## PA5412 Ferredoxin, Pseudomonas aeruginosa [Q9HTF2]

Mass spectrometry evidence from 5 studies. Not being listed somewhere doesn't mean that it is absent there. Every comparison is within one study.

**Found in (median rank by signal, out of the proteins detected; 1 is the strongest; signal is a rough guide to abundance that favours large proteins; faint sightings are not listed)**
cultured cells (Pseudomonas aeruginosa with Pseudomonas phage WCHPA-P1) | no. 1700 of 3400 (1 study)
cultured cells (Pseudomonas aeruginosa with Pseudomonas phage phiKZ) | no. 1700 of 3300 (1 study)
cultured cells | no. 2100 of 3800 (4 studies, 1600 to 2700)